== Uncharacterized protein (CD630_26871), Clostridioides difficile ==

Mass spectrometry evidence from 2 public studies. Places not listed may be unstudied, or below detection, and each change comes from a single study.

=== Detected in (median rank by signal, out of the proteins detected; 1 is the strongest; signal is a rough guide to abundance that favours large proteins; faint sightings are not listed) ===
cultured cells; rank 520 of 1900 (1 study)

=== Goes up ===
spores vs vegetative cells — spores of Clostridioides difficile 630 vs vegetative cells of Clostridioides difficile 630 grown in culture — 850× (n=3)

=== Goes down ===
co-culture with Agathobacter rectalis vs mono-culture — Clostridioides difficile 630 grown anaerobically in mGAM medium — quantified only in mono-culture (n=4)